## Large ribosomal subunit protein uL30 (rpl7), Oreochromis niloticus [A0A669C8W7]

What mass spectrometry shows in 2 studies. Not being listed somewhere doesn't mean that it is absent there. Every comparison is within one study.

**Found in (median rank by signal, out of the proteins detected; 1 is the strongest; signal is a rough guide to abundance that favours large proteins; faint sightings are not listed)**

• sperm  no. 470 of 2700 (1 study)
• kidney  no. 580 of 1100 (1 study)

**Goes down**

• 32 °C vs 28 °C for 120 days, in sperm of adult male Nile tilapia: 1.9× (n=6)